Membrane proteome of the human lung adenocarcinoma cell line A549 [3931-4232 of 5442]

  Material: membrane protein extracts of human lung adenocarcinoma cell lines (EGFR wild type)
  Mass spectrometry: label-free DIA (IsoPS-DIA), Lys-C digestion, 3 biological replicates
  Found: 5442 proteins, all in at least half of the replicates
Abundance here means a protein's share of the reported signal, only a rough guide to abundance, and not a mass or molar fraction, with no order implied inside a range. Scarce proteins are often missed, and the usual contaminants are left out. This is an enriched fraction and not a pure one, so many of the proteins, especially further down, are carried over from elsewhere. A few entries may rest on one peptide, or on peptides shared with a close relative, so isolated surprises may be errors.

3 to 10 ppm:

| Gene | Protein | Known location |
| --- | --- | --- |
| ABCA13 | ATP-binding cassette sub-family A member 13 | cytoplasmic vesicle membrane |
| ABCA5 | Cholesterol transporter ABCA5 | Golgi and lysosome |
| ABHD16A | Phosphatidylserine lipase ABHD16A | membrane |
| ABHD2 | Monoacylglycerol lipase ABHD2 | cell projection and cilium |
| ACAT2 | Acetyl-CoA acetyltransferase, cytosolic | cytoplasm and cytosol |
| ACE | Angiotensin-converting enzyme | cell membrane and cytoplasm |
| ACO1 | Cytoplasmic aconitate hydratase | cytoplasm and cytosol |
| ACSF3 | Malonate--CoA ligase ACSF3, mitochondrial | mitochondrion |
| ADK | Adenosine kinase | nucleus and cytoplasm |
| AFG2A | ATPase family gene 2 protein homolog A | cytoplasm and mitochondrion |
| AIMP1 | Aminoacyl tRNA synthase complex-interacting multifunctional protein 1 | nucleus and cytoplasm |
| ANKRD50 | Ankyrin repeat domain-containing protein 50 | endosome |
| ANLN | Anillin | nucleus and cytoplasm |
| AP1S1 | AP-1 complex subunit sigma-1A | Golgi and cytoplasmic vesicle membrane |
| APOL6 | Apolipoprotein L6 | cytoplasm |
| APPL2 | DCC-interacting protein 13-beta | early endosome membrane and nucleus |
| ARFGEF2 | Brefeldin A-inhibited guanine nucleotide-exchange protein 2 | cytoplasm and membrane |
| ARHGEF10 | Rho guanine nucleotide exchange factor 10 |  |
| ARHGEF7 | Rho guanine nucleotide exchange factor 7 | cell junction and focal adhesion |
| ASH2L | Set1/Ash2 histone methyltransferase complex subunit ASH2 | nucleus |
| ATF6 | Cyclic AMP-dependent transcription factor ATF-6 alpha | endoplasmic reticulum and Golgi |
| ATOX1 | Copper transport protein ATOX1 |  |
| ATP7B | Copper-transporting ATPase 2 | Golgi and late endosome |
| ATPSCKMT | ATP synthase subunit C lysine N-methyltransferase | mitochondrion |
| B3GNT9 | UDP-GlcNAc:betaGal beta-1,3-N-acetylglucosaminyltransferase 9 | Golgi |
| B4GALT3 | Beta-1,4-galactosyltransferase 3 | Golgi |
| BAG3 | BAG family molecular chaperone regulator 3 | nucleus and cytoplasm |
| BAZ1A | Bromodomain adjacent to zinc finger domain protein 1A | nucleus |
| BCAR1 | Breast cancer anti-estrogen resistance protein 1 | cell junction and focal adhesion |
| BICD1 | Protein bicaudal D homolog 1 | Golgi |
| BLVRB | Flavin reductase (NADPH) | cytoplasm |
| C2CD2 | C2 domain-containing protein 2 | membrane |
| C6orf47 | Uncharacterized protein C6orf47 |  |
| CAPN7 | Calpain-7 | nucleus |
| CCM2 | Cerebral cavernous malformations 2 protein | cytoplasm |
| CD2AP | CD2-associated protein | cytoplasm and cytoskeleton |
| CDC16 | Cell division cycle protein 16 homolog | cytoplasm and cytoskeleton |
| CDH6 | Cadherin-6 | cell membrane |
| CDK17 | Cyclin-dependent kinase 17 |  |
| CDK2 | Cyclin-dependent kinase 2 | cytoplasm and cytoskeleton |
| CDK5RAP1 | Mitochondrial tRNA methylthiotransferase CDK5RAP1 | mitochondrion |
| CDKN2AIP | CDKN2A-interacting protein | nucleus and nucleoplasm |
| CEP250 | Centrosome-associated protein CEP250 | cytoplasm and perinuclear region |
| CGGBP1 | CGG triplet repeat-binding protein 1 | nucleus |
| CHD4 | Chromodomain-helicase-DNA-binding protein 4 | nucleus and cytoplasm |
| CHD7 | Chromodomain-helicase-DNA-binding protein 7 | nucleus and nucleolus |
| CHERP | Calcium homeostasis endoplasmic reticulum protein | cytoplasm and perinuclear region |
| CHMP4C/CHMP4B | Charged multivesicular body protein 4c | cytoplasm and cytosol |
| CNTRL | Centriolin | cytoplasm and cytoskeleton |
| COG7 | Conserved oligomeric Golgi complex subunit 7 | Golgi |
| COL12A1 | Collagen alpha-1(XII) chain | secreted and extracellular space |
| CROT | Peroxisomal carnitine O-octanoyltransferase | peroxisome |
| CSNK1E | Casein kinase I isoform epsilon | cytoplasm and nucleus |
| CXorf38 | Uncharacterized protein CXorf38 |  |
| DAAM1 | Disheveled-associated activator of morphogenesis 1 | cytoplasm and cytoskeleton |
| DAGLA | Diacylglycerol lipase-alpha | cell membrane and postsynaptic density membrane |
| DCAF1 | DDB1- and CUL4-associated factor 1 | cytoplasm and nucleus |
| DCUN1D3 | DCN1-like protein 3 | cell membrane and cytoplasm |
| DENND4C | DENN domain-containing protein 4C | cytoplasmic vesicle membrane and cell membrane |
| DHFR | Dihydrofolate reductase | mitochondrion and cytoplasm |
| DHX32 | Putative pre-mRNA-splicing factor ATP-dependent RNA helicase DHX32 | nucleus and mitochondrion |
| DHX38 | Pre-mRNA-splicing factor ATP-dependent RNA helicase PRP16 | nucleus |
| DHX8 | ATP-dependent RNA helicase DHX8 | nucleus |
| DIP2B | Disco-interacting protein 2 homolog B | cell projection and dendrite |
| DNAJC2 | DnaJ homolog subfamily C member 2 | nucleus and cytoplasm |
| DNPEP | Aspartyl aminopeptidase | cytoplasm |
| DPF2 | Zinc finger protein ubi-d4 | nucleus and cytoplasm |
| DPP3 | Dipeptidyl peptidase 3 | cytoplasm and cytosol |
| DPP9 | Dipeptidyl peptidase 9 | cytoplasm and cytosol |
| DSEL | Dermatan-sulfate epimerase-like protein | membrane |
| DSTYK | Dual serine/threonine and tyrosine protein kinase | cytoplasm and cell membrane |
| EFNA1 | Ephrin-A1 | cell membrane and secreted |
| ELAVL1 | ELAV-like protein 1 | cytoplasm and nucleus |
| EML2 | Echinoderm microtubule-associated protein-like 2 | cytoplasm and cytoskeleton |
| EPN2 | Epsin-2 | cytoplasm and cytoplasmic vesicle |
| EPN3 | Epsin-3 | cytoplasm and perinuclear region |
| EPS15 | Epidermal growth factor receptor substrate 15 | cytoplasm and cell membrane |
| EPS15L1 | Epidermal growth factor receptor substrate 15-like 1 | cell membrane and nucleus |
| EXT1 | Exostosin-1 | Golgi and endoplasmic reticulum |
| FABP7 | Fatty acid-binding protein, brain | cytoplasm |
| FAHD2B/FAHD2A | Oxaloacetate tautomerase FAHD2B, mitochondrial | mitochondrion |
| FASTKD1 | FAST kinase domain-containing protein 1, mitochondrial | mitochondrion |
| FHOD1 | FH1/FH2 domain-containing protein 1 | cytoplasm and cytoskeleton |
| FLAD1 | FAD synthase | mitochondrion and cytoplasm |
| FOCAD | Focadhesin | cell junction and focal adhesion |
| FZD1 | Frizzled-1 | cell membrane |
| GAK | Cyclin-G-associated kinase | cytoplasm and perinuclear region |
| GCC2 | GRIP and coiled-coil domain-containing protein 2 | cytoplasm and Golgi |
| GCNT1 | Beta-1,3-galactosyl-O-glycosyl-glycoprotein beta-1,6-N-acetylglucosaminyltransferase | Golgi |
| GET4 | Golgi to ER traffic protein 4 homolog | cytoplasm and cytosol |
| GGA1 | ADP-ribosylation factor-binding protein GGA1 | Golgi and endosome membrane |
| GMPR2 | GMP reductase 2 |  |
| GPNMB | Transmembrane glycoprotein NMB | cell membrane and melanosome membrane |
| GPRC5B | G-protein coupled receptor family C group 5 member B | cell membrane and cytoplasmic vesicle membrane |
| GTF2E2 | Transcription initiation factor IIE subunit beta | nucleus |
| GTF2H2/GTF2H2C | General transcription factor IIH subunit 2 | nucleus |
| GTF3C4 | General transcription factor 3C polypeptide 4 | nucleus |
| HEATR5A | HEAT repeat-containing protein 5A |  |
| HECTD1 | E3 ubiquitin-protein ligase HECTD1 |  |
| HERPUD2 | Homocysteine-responsive endoplasmic reticulum-resident ubiquitin-like domain member 2 protein | membrane |
| HID1 | Protein HID1 | cytoplasm and Golgi |
| HMGCS1 | Hydroxymethylglutaryl-CoA synthase, cytoplasmic | cytoplasm |
| HPS6 | BLOC-2 complex member HPS6 | microsome membrane and cytoplasm |
| HRH1 | Histamine H1 receptor | cell membrane |
| HSF1 | Heat shock factor protein 1 | nucleus and cytoplasm |
| IFIT5 | Interferon-induced protein with tetratricopeptide repeats 5 | cell projection and ruffle membrane |
| IFITM1/IFITM3/IFITM2 | Interferon-induced transmembrane protein 1 | cell membrane and lysosome |
| IFT140 | Intraflagellar transport protein 140 homolog | cytoplasm and cytoskeleton |
| ILKAP | Integrin-linked kinase-associated serine/threonine phosphatase 2C | cytoplasm |
| INTS1 | Integrator complex subunit 1 | nucleus |
| INTS14 | Integrator complex subunit 14 | nucleus |
| INTS4 | Integrator complex subunit 4 | nucleus and cytoplasm |
| IPO4 | Importin-4 | cytoplasm and nucleus |
| IPO9 | Importin-9 | cytoplasm and nucleus |
| ISOC1 | Isochorismatase domain-containing protein 1 |  |
| ISYNA1 | Inositol-3-phosphate synthase 1 | cytoplasm |
| KCNMA1 | Calcium-activated potassium channel subunit alpha-1 | cell membrane |
| KDM1A | Lysine-specific histone demethylase 1A | nucleus and chromosome |
| KIFBP | KIF-binding protein | cytoplasm and cytoskeleton |
| KLC2 | Kinesin light chain 2 | cytoplasm and cytoskeleton |
| KPNA6 | Importin subunit alpha-7 |  |
| KRR1 | KRR1 small subunit processome component homolog | nucleus and nucleolus |
| KYAT3 | Kynurenine--oxoglutarate transaminase 3 |  |
| LAMA3 | Laminin subunit alpha-3 | secreted and extracellular space |
| LARGE1 | Xylosyl- and glucuronyltransferase LARGE1 | Golgi |
| LMBRD1 | Lysosomal cobalamin transport escort protein LMBD1 | endoplasmic reticulum and lysosome |
| LRIG2 | Leucine-rich repeats and immunoglobulin-like domains protein 2 | cell membrane and cytoplasm |
| LRP10 | Low-density lipoprotein receptor-related protein 10 | membrane and coated pit |
| LRP12 | Low-density lipoprotein receptor-related protein 12 | membrane and coated pit |
| LSM14A | Protein LSM14 homolog A | cytoplasm and p-body |
| MANBAL | Protein MANBAL | membrane |
| MANEAL | Glycoprotein endo-alpha-1,2-mannosidase-like protein | Golgi |
| MAP2K6 | Dual specificity mitogen-activated protein kinase kinase 6 | nucleus and cytoplasm |
| MAPK1 | Mitogen-activated protein kinase 1 | cytoplasm and cytoskeleton |
| MARF1 | Meiosis regulator and mRNA stability factor 1 | peroxisome |
| MARK1 | Serine/threonine-protein kinase MARK1 | cell membrane and cytoplasm |
| MBOAT2 | Membrane-bound glycerophospholipid O-acyltransferase 2 | endoplasmic reticulum |
| MED23 | Mediator of RNA polymerase II transcription subunit 23 | nucleus |
| METAP2 | Methionine aminopeptidase 2 | cytoplasm |
| METTL13 | eEF1A lysine and N-terminal methyltransferase | cytoplasm and nucleus |
| MFSD14A | Hippocampus abundant transcript 1 protein | membrane |
| MRPS25 | Small ribosomal subunit protein mS25 | mitochondrion |
| MRPS28 | Small ribosomal subunit protein bS1m | mitochondrion |
| MTFP1 | Mitochondrial fission process protein 1 | mitochondrion |
| MTUS1 | Microtubule-associated tumor suppressor 1 | mitochondrion and Golgi |
| MXRA7 | Matrix-remodeling-associated protein 7 | membrane |
| MYCBP2 | E3 ubiquitin-protein ligase MYCBP2 | nucleus and cell projection |
| MYH14 | Myosin-14 |  |
| NAA10 | N-alpha-acetyltransferase 10 | cytoplasm and nucleus |
| NADSYN1 | Glutamine-dependent NAD(+) synthetase |  |
| NASP | Nuclear autoantigenic sperm protein | cytoplasm and nucleus |
| NBEAL1 | Neurobeachin-like protein 1 |  |
| NCAPG2 | Condensin-2 complex subunit G2 | nucleus |
| NF2 | Merlin | cell projection and filopodium membrane |
| NFIC/NFIA | Nuclear factor 1 C-type | nucleus |
| NFU1 | NFU1 iron-sulfur cluster scaffold homolog, mitochondrial | mitochondrion and cytoplasm |
| NKAP | NF-kappa-B-activating protein | nucleus |
| NOB1 | RNA-binding protein NOB1 | nucleus |
| NOM1 | Nucleolar MIF4G domain-containing protein 1 | nucleus and nucleolus |
| NR3C1 | Glucocorticoid receptor | cytoplasm and nucleus |
| NT5C2 | Cytosolic purine 5'-nucleotidase | cytoplasm and cytosol |
| NUDT16L1 | Tudor-interacting repair regulator protein | nucleus |
| NUDT9 | ADP-ribose pyrophosphatase, mitochondrial | mitochondrion |
| NUP54 | Nucleoporin p54 | nucleus and nuclear pore complex |
| NUP58 | Nucleoporin p58/p45 | nucleus and nuclear pore complex |
| OCRL | Inositol polyphosphate 5-phosphatase OCRL | cytoplasmic vesicle and phagosome membrane |
| PARVB | Beta-parvin | cell junction and focal adhesion |
| PBDC1 | Protein PBDC1 |  |
| PDSS2 | All trans-polyprenyl-diphosphate synthase PDSS2 | mitochondrion |
| PEX5 | Peroxisomal targeting signal 1 receptor | cytoplasm and cytosol |
| PFAS | Phosphoribosylformylglycinamidine synthase | cytoplasm |
| PFKM | ATP-dependent 6-phosphofructokinase, muscle type | cytoplasm |
| PGM2 | Phosphopentomutase | cytoplasm and cytosol |
| PHLDA2 | Pleckstrin homology-like domain family A member 2 | cytoplasm and membrane |
| PHTF2 | Protein PHTF2 | membrane |
| PHYKPL | 5-phosphohydroxy-L-lysine phospho-lyase | mitochondrion |
| PIK3CA | Phosphatidylinositol 4,5-bisphosphate 3-kinase catalytic subunit alpha isoform |  |
| PIK3R4 | Phosphoinositide 3-kinase regulatory subunit 4 | late endosome and cytoplasmic vesicle |
| PKP2 | Plakophilin-2 | nucleus and cell junction |
| PLAAT3 | Phospholipase A and acyltransferase 3 | cell membrane and cytoplasm |
| PLCB3 | 1-phosphatidylinositol 4,5-bisphosphate phosphodiesterase beta-3 | cytoplasm and membrane |
| PLCB4 | 1-phosphatidylinositol 4,5-bisphosphate phosphodiesterase beta-4 | cell membrane |
| PLCXD1 | PI-PLC X domain-containing protein 1 | cytoplasm |
| PLPP5 | Phospholipid phosphatase 5 | cell membrane |
| PNPLA6 | Patatin-like phospholipase domain-containing protein 6 | endoplasmic reticulum |
| PNPO | Pyridoxine-5'-phosphate oxidase |  |
| POF1B | Protein POF1B | cell junction and tight junction |
| POGLUT2 | Protein O-glucosyltransferase 2 | endoplasmic reticulum |
| POP1 | Ribonucleases P/MRP protein subunit POP1 | nucleus and nucleolus |
| PPOX | Protoporphyrinogen oxidase | mitochondrion |
| PPP2R2A | Serine/threonine-protein phosphatase 2A 55 kDa regulatory subunit B alpha isoform |  |
| PPP6C | Serine/threonine-protein phosphatase 6 catalytic subunit | mitochondrion and cytoplasm |
| PPP6R3 | Serine/threonine-protein phosphatase 6 regulatory subunit 3 | cytoplasm and nucleus |
| PRDX2 | Peroxiredoxin-2 | cytoplasm |
| PRKAA1 | 5'-AMP-activated protein kinase catalytic subunit alpha-1 | cytoplasm and nucleus |
| PRKAB1 | 5'-AMP-activated protein kinase subunit beta-1 |  |
| PSMG1 | Proteasome assembly chaperone 1 | cytoplasm and endoplasmic reticulum |
| PUM2 | Pumilio homolog 2 | cytoplasm and cytoplasmic granule |
| RAB17 | Ras-related protein Rab-17 | recycling endosome membrane and melanosome |
| RABGAP1 | Rab GTPase-activating protein 1 | cytoplasm and cytosol |
| RABGGTA | Geranylgeranyl transferase type-2 subunit alpha |  |
| RAPH1 | Ras-associated and pleckstrin homology domains-containing protein 1 | cell membrane and cell projection |
| RARRES1 | Retinoic acid receptor responder protein 1 | membrane and secreted |
| RASAL2 | Ras GTPase-activating protein nGAP |  |
| RBBP6 | E3 ubiquitin-protein ligase RBBP6 | nucleus and nucleolus |
| RBM4B/RBM4 | RNA-binding protein 4B | nucleus and nucleolus |
| RCC2 | Protein RCC2 | nucleus and nucleolus |
| RCN2 | Reticulocalbin-2 | endoplasmic reticulum |
| REPS1 | RalBP1-associated Eps domain-containing protein 1 | membrane and clathrin-coated pit |
| RICTOR | Rapamycin-insensitive companion of mTOR | cell membrane and endoplasmic reticulum |
| RIT1 | GTP-binding protein Rit1 | cell membrane |
| RNASEH1 | Ribonuclease H1 | cytoplasm |
| RNF20 | E3 ubiquitin-protein ligase BRE1A | nucleus |
| ROCK1 | Rho-associated protein kinase 1 | cytoplasm and cytoskeleton |
| RPL37 | Large ribosomal subunit protein eL37 | cytoplasm |
| RPS6KB2 | Ribosomal protein S6 kinase beta-2 | cytoplasm and nucleus |
| RPTOR | Regulatory-associated protein of mTOR | lysosome and cytoplasm |
| S100A13 | Protein S100-A13 | cytoplasm and secreted |
| SART3 | Spliceosome associated factor 3, U4/U6 recycling protein | nucleus and nucleoplasm |
| SCAMP3 | Secretory carrier-associated membrane protein 3 | membrane |
| SEC61B | Protein transport protein Sec61 subunit beta | endoplasmic reticulum |
| SELENOF | Selenoprotein F | endoplasmic reticulum |
| SEMA4D | Semaphorin-4D | cell membrane |
| SF1 | Splicing factor 1 | nucleus |
| SF3B6 | Splicing factor 3B subunit 6 | nucleus |
| SGCE | Epsilon-sarcoglycan | cell membrane and sarcolemma |
| SLC35E2B | Solute carrier family 35 member E2B | membrane |
| SLC38A7 | Sodium-coupled neutral amino acid transporter 7 | lysosome and cell projection |
| SLC39A14 | Metal cation symporter ZIP14 | cell membrane and apical cell membrane |
| SLC4A11 | Solute carrier family 4 member 11 | cell membrane and basolateral cell membrane |
| SLIT3 | Slit homolog 3 protein | secreted |
| SMARCC1 | SWI/SNF complex subunit SMARCC1 | nucleus and cytoplasm |
| SMG1 | Serine/threonine-protein kinase SMG1 | nucleus and cytoplasm |
| SMIM11 | Small integral membrane protein 11 | membrane |
| SMIM12 | Small integral membrane protein 12 | membrane |
| SMPDL3A | Cyclic GMP-AMP phosphodiesterase SMPDL3A | secreted |
| SNX19 | Sorting nexin-19 | early endosome membrane and cytoplasmic vesicle membrane |
| SNX9 | Sorting nexin-9 | cytoplasmic vesicle membrane and cell membrane |
| SORT1 | Sortilin | Golgi and endosome membrane |
| SPAG1 | Sperm-associated antigen 1 | cytoplasm and dynein axonemal particle |
| SPART | Spartin | cytoplasm and midbody |
| SPPL2B | Signal peptide peptidase-like 2B | cell membrane and Golgi |
| SPRY4 | Protein sprouty homolog 4 | cytoplasm and cell projection |
| SPTB | Spectrin beta chain, erythrocytic | cytoplasm and cytoskeleton |
| ST8SIA4 | CMP-N-acetylneuraminate-poly-alpha-2,8-sialyltransferase | Golgi and secreted |
| STK11IP | Serine/threonine-protein kinase 11-interacting protein | cytoplasm |
| STK24 | Serine/threonine-protein kinase 24 | cytoplasm and nucleus |
| STOML1 | Stomatin-like protein 1 | membrane and late endosome membrane |
| STRIP2 | Striatin-interacting protein 2 | cytoplasm |
| STXBP6 | Syntaxin-binding protein 6 | cytoplasm and membrane |
| SUGT1 | Protein SGT1 homolog | cytoplasm and nucleus |
| SUPT5H | Transcription elongation factor SPT5 | nucleus |
| SYNE2 | Nesprin-2 | nucleus and sarcoplasmic reticulum membrane |
| SYTL4 | Synaptotagmin-like protein 4 | membrane and cell membrane |
| TACC2 | Transforming acidic coiled-coil-containing protein 2 | cytoplasm and nucleus |
| TBC1D10A | TBC1 domain family member 10A | cell projection and microvillus |
| TBCE | Tubulin-specific chaperone E | cytoplasm and cytoskeleton |
| TES | Testin | cytoplasm and cell junction |
| TFCP2/TFCP2L1 | Alpha-globin transcription factor CP2 | nucleus |
| THRAP3 | Thyroid hormone receptor-associated protein 3 | nucleus and nucleoplasm |
| THUMPD1 | THUMP domain-containing protein 1 |  |
| TIMM17A | Mitochondrial import inner membrane translocase subunit Tim17-A | mitochondrion |
| TLR6 | Toll-like receptor 6 | cell membrane and cytoplasmic vesicle |
| TMEM14DP/TMEM14B | Transmembrane protein 14DP | membrane |
| TMEM161A | Transmembrane protein 161A | membrane |
| TMEM267 | Transmembrane protein 267 | membrane |
| TMEM63C | Osmosensitive cation channel TMEM63C | endoplasmic reticulum and cell membrane |
| TMSB4X | Thymosin beta-4 | cytoplasm and cytoskeleton |
| TNKS1BP1 | 182 kDa tankyrase-1-binding protein | nucleus and cytoplasm |
| TNPO3 | Transportin-3 | nucleus and cytoplasm |
| TOE1 | Target of EGR1 protein 1 | nucleus and nucleolus |
| TOM1L1 | TOM1-like protein 1 | Golgi and endosome membrane |
| TP53I3 | Quinone oxidoreductase PIG3 |  |
| TP53RK | EKC/KEOPS complex subunit TP53RK | cytoplasm and nucleus |
| TPD52 | Tumor protein D52 |  |
| TRAPPC11 | Trafficking protein particle complex subunit 11 | Golgi |
| TRIP13 | Pachytene checkpoint protein 2 homolog |  |
| TRMT61B | tRNA (adenine(58)-N(1))-methyltransferase, mitochondrial | mitochondrion |
| TUBGCP3 | Gamma-tubulin complex component 3 | cytoplasm and cytoskeleton |
| TWF1 | Twinfilin-1 | cytoplasm and cytoskeleton |
| TXN2 | Thioredoxin, mitochondrial | mitochondrion |
| UBAP2L | Ubiquitin-associated protein 2-like | nucleus and chromosome |
| UBE2J1 | Ubiquitin-conjugating enzyme E2 J1 | endoplasmic reticulum |
| UBR5 | E3 ubiquitin-protein ligase UBR5 | nucleus and cytoplasm |
| UFD1 | Ubiquitin recognition factor in ER-associated degradation protein 1 | nucleus and cytoplasm |
| UFM1 | Ubiquitin-fold modifier 1 | nucleus and cytoplasm |
| UMODL1 | Uromodulin-like 1 | cell membrane and cytoplasm |
| USP6NL | USP6 N-terminal-like protein | Golgi and cytoplasmic vesicle |
| UTP6 | U3 small nucleolar RNA-associated protein 6 homolog | nucleus and nucleolus |
| VAC14 | Protein VAC14 homolog | endosome membrane and microsome membrane |
| VCAN | Versican core protein | secreted and extracellular space |
| VIRMA | Protein virilizer homolog | nucleus and nucleoplasm |
| VPS13B | Intermembrane lipid transfer protein VPS13B | recycling endosome membrane and cytoplasmic vesicle |
| VPS33B | Vacuolar protein sorting-associated protein 33B | late endosome membrane and lysosome |
| VPS39 | Vam6/Vps39-like protein | cytoplasm and lysosome |
| WDR26 | WD repeat-containing protein 26 | cytoplasm and nucleus |
| WDR75 | WD repeat-containing protein 75 | nucleus and nucleolus |
| WIPI2 | WD repeat domain phosphoinositide-interacting protein 2 | preautophagosomal structure membrane |
| WNK1 | Serine/threonine-protein kinase WNK1 | cytoplasm and nucleus |
| XPO4 | Exportin-4 | cytoplasm and nucleus |
| YTHDF3 | YTH domain-containing family protein 3 | cytoplasm and cytosol |
| ZNF638 | Zinc finger protein 638 | nucleus |